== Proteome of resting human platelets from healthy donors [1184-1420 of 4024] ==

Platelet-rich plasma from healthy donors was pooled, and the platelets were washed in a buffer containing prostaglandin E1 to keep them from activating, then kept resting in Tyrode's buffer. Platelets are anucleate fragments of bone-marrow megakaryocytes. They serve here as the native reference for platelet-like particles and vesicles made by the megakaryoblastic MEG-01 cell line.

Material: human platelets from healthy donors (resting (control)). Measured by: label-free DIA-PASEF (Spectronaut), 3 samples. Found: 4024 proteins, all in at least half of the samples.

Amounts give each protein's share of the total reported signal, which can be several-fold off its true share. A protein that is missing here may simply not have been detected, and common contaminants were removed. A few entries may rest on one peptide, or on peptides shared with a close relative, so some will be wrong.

gene,accession,name,share (ppm)
APLP2,Q06481,Amyloid beta precursor like protein 2,95
BNIP2,Q12982,BCL2/adenovirus E1B 19 kDa protein-interacting protein 2,95
ACSL5,Q9ULC5,Long-chain-fatty-acid--CoA ligase 5,95
FCGR2A,P12318,Low affinity immunoglobulin gamma Fc region receptor II-a,94
PRPSAP2,O60256,Phosphoribosyl pyrophosphate synthase-associated protein 2,94
MACF1,Q9UPN3,"Microtubule-actin cross-linking factor 1, isoforms 1/2/3/4/5",94
MAP4,P27816,Microtubule-associated protein 4,94
JAK3,P52333,Tyrosine-protein kinase JAK3,94
DPP3,Q9NY33,Dipeptidyl peptidase 3,94
ATP6V0D1,P61421,V-type proton ATPase subunit d 1,94
COASY,Q13057,Bifunctional coenzyme A synthase,94
HIKESHI,Q53FT3,Protein Hikeshi,94
MYO1G,B0I1T2,Unconventional myosin-Ig,94
TNS1,Q9HBL0,Tensin-1,93
MYH7B,A7E2Y1,Myosin-7B,93
CDC42BPB,Q9Y5S2,Serine/threonine-protein kinase MRCK beta,93
TTC27,Q6P3X3,Tetratricopeptide repeat protein 27,93
ROCK1,Q13464,Rho-associated protein kinase 1,93
GGCT,O75223,Gamma-glutamylcyclotransferase,93
PGLS,O95336,6-phosphogluconolactonase,92
ANXA4,P09525,Annexin A4,92
ISG15,P05161,Ubiquitin-like protein ISG15,92
CTSC,P53634,Dipeptidyl peptidase 1,92
MPC2,O95563,Mitochondrial pyruvate carrier 2,92
DPP7,Q9UHL4,Dipeptidyl peptidase 2,92
NCLN,Q969V3,BOS complex subunit NCLN,92
NARS1,O43776,"Asparagine--tRNA ligase, cytoplasmic",92
TRPC6,Q9Y210,Short transient receptor potential channel 6,92
DARS2,Q6PI48,"Aspartate--tRNA ligase, mitochondrial",91
YIPF5,Q969M3,Protein YIPF5,91
PRKCQ,Q04759,Protein kinase C theta type,91
AKR1A1,P14550,Aldo-keto reductase family 1 member A1,91
ACSL3,O95573,Fatty acid CoA ligase Acsl3,91
STRAP,Q9Y3F4,Serine-threonine kinase receptor-associated protein,91
MAN2A2,P49641,Alpha-mannosidase 2x,91
UBXN6,Q9BZV1,UBX domain-containing protein 6,91
C11orf68,Q9H3H3,UPF0696 protein C11orf68,91
SNX6,Q9UNH7,Sorting nexin-6,91
RAB38,P57729,Ras-related protein Rab-38,91
PPP6R3,Q5H9R7,Serine/threonine-protein phosphatase 6 regulatory subunit 3,91
PSMA2,P25787,Proteasome subunit alpha type-2,91
SSBP1,Q04837,"Single-stranded DNA-binding protein, mitochondrial",91
PGAM5,Q96HS1,"Serine/threonine-protein phosphatase PGAM5, mitochondrial",91
GUSB,P08236,Beta-glucuronidase,91
ERGIC1,Q969X5,Endoplasmic reticulum-Golgi intermediate compartment protein 1,91
COPZ1,P61923,Coatomer subunit zeta-1,91
VPS25,Q9BRG1,Vacuolar protein-sorting-associated protein 25,90
CRACD,Q6ZU35,Capping protein-inhibiting regulator of actin dynamics,90
NANS,Q9NR45,N-acetylneuraminate-9-phosphate synthase,90
MEMO1,Q9Y316,Protein MEMO1,90
STAT1,P42224,Signal transducer and activator of transcription 1-alpha/beta,89
STX4,Q12846,Syntaxin-4,89
ATP6AP2,O75787,Renin receptor,89
ATP6V1G1,O75348,V-type proton ATPase subunit G 1,89
DDX3X,O00571,ATP-dependent RNA helicase DDX3X,89
EIF3C,Q99613,Eukaryotic translation initiation factor 3 subunit C,89
TMED2,Q15363,Transmembrane emp24 domain-containing protein 2,89
EMC1,Q8N766,ER membrane protein complex subunit 1,89
SAMD14,Q8IZD0,Sterile alpha motif domain-containing protein 14,89
ITPKB,P27987,Inositol-trisphosphate 3-kinase B,89
NUCB2,P80303,Nucleobindin-2,88
STAT5B,P51692,Signal transducer and activator of transcription 5B,88
HSP90AB4P,Q58FF6,Putative heat shock protein HSP 90-beta 4,88
NAT10,Q9H0A0,RNA cytidine acetyltransferase,88
CALCOCO1,Q9P1Z2,Calcium-binding and coiled-coil domain-containing protein 1,88
PFDN2,Q9UHV9,Prefoldin subunit 2,88
GRIPAP1,Q4V328,GRIP1-associated protein 1,88
MPDU1,O75352,Mannose-P-dolichol utilization defect 1 protein,87
EIF3I,Q13347,Eukaryotic translation initiation factor 3 subunit I,87
ACP2,P11117,Lysosomal acid phosphatase,87
PICALM,Q13492,Phosphatidylinositol-binding clathrin assembly protein,87
AHSA1,O95433,Activator of 90 kDa heat shock protein ATPase homolog 1,87
TSPO,P30536,Translocator protein,87
SYNCRIP,O60506,Heterogeneous nuclear ribonucleoprotein Q,86
EXOC3L4,Q17RC7,Exocyst complex component 3-like protein 4,86
WDFY1,Q8IWB7,WD repeat and FYVE domain-containing protein 1,86
FERMT1,Q9BQL6,Fermitin family homolog 1,86
APMAP,Q9HDC9,Adipocyte plasma membrane-associated protein,86
TBC1D10B,Q4KMP7,TBC1 domain family member 10B,86
COPS6,Q7L5N1,COP9 signalosome complex subunit 6,86
TPST2,O60704,Protein-tyrosine sulfotransferase 2,86
HARS1,P12081,"Histidine--tRNA ligase, cytoplasmic",86
GYS1,P13807,"Glycogen [starch] synthase, muscle",86
TMED5,Q9Y3A6,Transmembrane emp24 domain-containing protein 5,86
ZNF185,O15231,Zinc finger protein 185,85
PTPN7,P35236,Tyrosine-protein phosphatase non-receptor type 7,85
LIMA1,Q9UHB6,LIM domain and actin-binding protein 1,85
NDUFV1,P49821,"NADH dehydrogenase [ubiquinone] flavoprotein 1, mitochondrial",85
DCTN5,Q9BTE1,Dynactin subunit 5,85
MBOAT2,Q6ZWT7,Membrane-bound glycerophospholipid O-acyltransferase 2,85
MTSS1,O43312,Protein MTSS 1,84
ACOX1,Q15067,Peroxisomal acyl-coenzyme A oxidase 1,84
ABCF1,Q8NE71,ATP-binding cassette sub-family F member 1,84
CACYBP,Q9HB71,Calcyclin-binding protein,84
NEDD8,Q15843,Ubiquitin-like protein NEDD8,84
TRIM25,Q14258,E3 ubiquitin/ISG15 ligase TRIM25,84
RAB13,P51153,Ras-related protein Rab-13,84
FDPS,P14324,Farnesyl pyrophosphate synthase,84
MBNL1,Q9NR56,Muscleblind-like protein 1,84
PANX1,Q96RD7,Pannexin-1,84
CRYZ,Q08257,Quinone oxidoreductase,83
TAP1,Q03518,Antigen peptide transporter 1,83
PFDN6,O15212,Prefoldin subunit 6,83
GSK3B,P49841,Glycogen synthase kinase-3 beta,83
CUL3,Q13618,Cullin-3,83
ERAP1,Q9NZ08,Endoplasmic reticulum aminopeptidase 1,83
MAP2K4,P45985,Dual specificity mitogen-activated protein kinase kinase 4,83
SRI,P30626,Sorcin,83
TIMM13,Q9Y5L4,Mitochondrial import inner membrane translocase subunit Tim13,83
PLXNB2,O15031,Plexin-B2,83
GNAS,P63092,Guanine nucleotide-binding protein G(s) subunit alpha isoforms short,82
MAEA,Q7L5Y9,E3 ubiquitin-protein transferase MAEA,82
QARS1,P47897,Glutamine--tRNA ligase,82
ATG3,Q9NT62,Ubiquitin-like-conjugating enzyme ATG3,82
ACADSB,P45954,"Short/branched chain specific acyl-CoA dehydrogenase, mitochondrial",82
TM9SF3,Q9HD45,Transmembrane 9 superfamily member 3,82
TMEM33,P57088,Transmembrane protein 33,82
SPTAN1,Q13813,"Spectrin alpha chain, non-erythrocytic 1",82
DCTD,P32321,Deoxycytidylate deaminase,82
VIM,P08670,Vimentin,82
EPRS1,P07814,Bifunctional glutamate/proline--tRNA ligase,82
ARL3,P36405,ADP-ribosylation factor-like protein 3,82
RIPOR3,Q96MK2,RIPOR family member 3,82
LRRC32,Q14392,Transforming growth factor beta activator LRRC32,81
STXBP5,Q5T5C0,Syntaxin-binding protein 5,81
EPN1,Q9Y6I3,Epsin-1,81
NUDT5,Q9UKK9,ADP-sugar pyrophosphatase,81
DENR,O43583,Density-regulated protein,81
ACAT2,Q9BWD1,"Acetyl-CoA acetyltransferase, cytosolic",81
MAP3K5,Q99683,Mitogen-activated protein kinase kinase kinase 5,81
NADSYN1,Q6IA69,Glutamine-dependent NAD(+) synthetase,81
PPP1CC,P36873,Serine/threonine-protein phosphatase PP1-gamma catalytic subunit,81
PAICS,P22234,Bifunctional phosphoribosylaminoimidazole carboxylase/phosphoribosylaminoimidazole succinocarboxamide synthetase,81
ANXA8/ANXA8L1,P13928,Annexin A8,81
OSBP,P22059,Oxysterol-binding protein 1,81
APOE,P02649,Apolipoprotein E,81
PRKAR2A,P13861,cAMP-dependent protein kinase type II-alpha regulatory subunit,81
SNX17,Q15036,Sorting nexin-17,81
CDK5RAP3,Q96JB5,CDK5 regulatory subunit-associated protein 3,80
APOB,P04114,Apolipoprotein B-100,80
VPS37B,Q9H9H4,Vacuolar protein sorting-associated protein 37B,80
PPP6R1,Q9UPN7,Serine/threonine-protein phosphatase 6 regulatory subunit 1,80
SLK,Q9H2G2,STE20-like serine/threonine-protein kinase,80
RNF11,Q9Y3C5,RING finger protein 11,80
WDR13,Q9H1Z4,WD repeat-containing protein 13,80
M6PR,P20645,Cation-dependent mannose-6-phosphate receptor,79
ITGA5,P08648,Integrin alpha-5,79
CDIPT,O14735,CDP-diacylglycerol--inositol 3-phosphatidyltransferase,79
SNX9,Q9Y5X1,Sorting nexin-9,79
HACD3,Q9P035,Very-long-chain (3R)-3-hydroxyacyl-CoA dehydratase 3,79
ELOC,Q15369,Elongin-C,79
SERPINE1,P05121,Plasminogen activator inhibitor 1,79
PCK2,Q16822,"Phosphoenolpyruvate carboxykinase [GTP], mitochondrial",79
STT3B,Q8TCJ2,Dolichyl-diphosphooligosaccharide--protein glycosyltransferase subunit STT3B,79
SLC9A1,P19634,Sodium/hydrogen exchanger 1,79
LTA4H,P09960,Leukotriene A-4 hydrolase,79
PREP,P48147,Prolyl endopeptidase,79
LRRC40,Q9H9A6,Leucine-rich repeat-containing protein 40,79
GART,P22102,Trifunctional purine biosynthetic protein adenosine-3,79
HDHD2,Q9H0R4,Haloacid dehalogenase-like hydrolase domain-containing protein 2,78
CA13,Q8N1Q1,Carbonic anhydrase 13,78
PFAS,O15067,Phosphoribosylformylglycinamidine synthase,78
TMED3,Q9Y3Q3,Transmembrane emp24 domain-containing protein 3,78
SLC9A9,Q8IVB4,Sodium/hydrogen exchanger 9,78
GMPPA,Q96IJ6,Mannose-1-phosphate guanylyltransferase regulatory subunit alpha,78
CNP,P09543,"2',3'-cyclic-nucleotide 3'-phosphodiesterase",78
OPA1,O60313,"Dynamin-like GTPase OPA1, mitochondrial",78
SCARF1,Q14162,Scavenger receptor class F member 1,78
OCIAD1,Q9NX40,OCIA domain-containing protein 1,78
GIT1,Q9Y2X7,ARF GTPase-activating protein GIT1,78
CHMP1B,Q7LBR1,Charged multivesicular body protein 1b,77
GRK2,P25098,Beta-adrenergic receptor kinase 1,77
ACAA2,P42765,"3-ketoacyl-CoA thiolase, mitochondrial",77
ASAH1,Q13510,Acid ceramidase,77
CAMK2G,Q13555,Calcium/calmodulin-dependent protein kinase type II subunit gamma,77
SUSD3,Q96L08,Sushi domain-containing protein 3,77
DPM1,O60762,Dolichol-phosphate mannosyltransferase subunit 1,77
MYO5A,Q9Y4I1,Unconventional myosin-Va,77
AKT2,P31751,RAC-beta serine/threonine-protein kinase,77
CAST,P20810,Calpastatin,77
COPS2,P61201,COP9 signalosome complex subunit 2,77
RELCH,Q9P260,RAB11-binding protein RELCH,77
TIPRL,O75663,TIP41-like protein,77
HOOK3,Q86VS8,Protein Hook homolog 3,77
AP1G2,O75843,AP-1 complex subunit gamma-like 2,77
LAMC1,P11047,Laminin subunit gamma-1,76
UBQLN4,Q9NRR5,Ubiquilin-4,76
SUCLA2,Q9P2R7,"Succinate--CoA ligase [ADP-forming] subunit beta, mitochondrial",76
STK3,Q13188,Serine/threonine-protein kinase 3,76
PTPN18,Q99952,Tyrosine-protein phosphatase non-receptor type 18,76
NRBP1,Q9UHY1,Nuclear receptor-binding protein,76
EIF3L,Q9Y262,Eukaryotic translation initiation factor 3 subunit L,76
NRAS,P01111,GTPase NRas,76
NDUFB10,O96000,NADH dehydrogenase [ubiquinone] 1 beta subcomplex subunit 10,75
INPP5D,Q92835,"Phosphatidylinositol 3,4,5-trisphosphate 5-phosphatase 1",75
FKBP15,Q5T1M5,FK506-binding protein 15,75
TMEM41B,Q5BJD5,Transmembrane protein 41B,75
QDPR,P09417,Dihydropteridine reductase,75
GAPVD1,Q14C86,GTPase-activating protein and VPS9 domain-containing protein 1,75
ARL1,P40616,ADP-ribosylation factor-like protein 1,75
CAD,P27708,Multifunctional protein CAD,74
CTPS2,Q9NRF8,CTP synthase 2,74
RAB4B,P61018,Ras-related protein Rab-4B,74
NME3,Q13232,Nucleoside diphosphate kinase 3,74
RAB11FIP3,O75154,Rab11 family-interacting protein 3,74
COPS4,Q9BT78,COP9 signalosome complex subunit 4,74
PRDX2,P32119,Peroxiredoxin-2,74
GORASP2,Q9H8Y8,Golgi reassembly-stacking protein 2,74
ARHGEF12,Q9NZN5,Rho guanine nucleotide exchange factor 12,74
LRP6,O75581,Low-density lipoprotein receptor-related protein 6,74
OTULIN,Q96BN8,Ubiquitin thioesterase otulin,74
TUBG1,P23258,Tubulin gamma-1 chain,74
MAP4K2,Q12851,Mitogen-activated protein kinase kinase kinase kinase 2,73
PURB,Q96QR8,Transcriptional regulator protein Pur-beta,73
SHMT1,P34896,"Serine hydroxymethyltransferase, cytosolic",73
GLIPR2,Q9H4G4,Golgi-associated plant pathogenesis-related protein 1,73
CUTA,O60888,Protein CutA,73
INPP5K,Q9BT40,Inositol polyphosphate 5-phosphatase K,73
SMTN,P53814,Smoothelin,73
CYBC1,Q9BQA9,Cytochrome b-245 chaperone 1,73
RAB5A,P20339,Ras-related protein Rab-5A,73
COX6C,P09669,Cytochrome c oxidase subunit 6C,73
SBDS,Q9Y3A5,Ribosome maturation protein SBDS,73
APPL1,Q9UKG1,DCC-interacting protein 13-alpha,73
RUVBL2,Q9Y230,RuvB-like 2,73
CIAPIN1,Q6FI81,Anamorsin,73
BOLA3,Q53S33,BolA-like protein 3,73
ARHGEF1,Q92888,Rho guanine nucleotide exchange factor 1,73
EIF3A,Q14152,Eukaryotic translation initiation factor 3 subunit A,73
ADSS2,P30520,Adenylosuccinate synthetase isozyme 2,73
PDCD6,O75340,Programmed cell death protein 6,72
PGM2L1,Q6PCE3,"Glucose 1,6-bisphosphate synthase",72
PSMB2,P49721,Proteasome subunit beta type-2,72
CHP1,Q99653,Calcineurin B homologous protein 1,72
AP2S1,P53680,AP-2 complex subunit sigma,72
ARHGEF2,Q92974,Rho guanine nucleotide exchange factor 2,72
VPS33A,Q96AX1,Vacuolar protein sorting-associated protein 33A,72